== Os04g0376000 (OSJNBb0006N15.8 protein) in Oryza sativa [Q7XMJ1] ==

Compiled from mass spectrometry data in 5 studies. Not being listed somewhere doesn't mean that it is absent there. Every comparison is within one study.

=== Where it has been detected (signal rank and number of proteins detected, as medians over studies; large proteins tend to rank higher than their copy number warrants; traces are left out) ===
  seed	rank 150 of 6000 (1 study)
  seedling	rank 200 of 4200 (1 study)
  cultured cells	rank 500 of 1900 (1 study)
  leaf	rank 1800 of 7700 (2 studies, 1200 to 2500)
  shoot (Oryza sativa with Rhizoctonia solani)	rank 1500 of 4300 (1 study)
  shoot	rank 1700 of 4300 (1 study)

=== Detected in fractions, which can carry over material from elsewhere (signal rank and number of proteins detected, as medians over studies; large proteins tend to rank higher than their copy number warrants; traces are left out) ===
  shoot, extracellular vesicles	rank 240 of 3900 (1 study)
  shoot, extracellular vesicles (Oryza sativa with Rhizoctonia solani)	rank 320 of 3300 (1 study)

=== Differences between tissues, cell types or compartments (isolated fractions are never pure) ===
  seed vs leaf — Oryza sativa — 31-fold higher (n=3)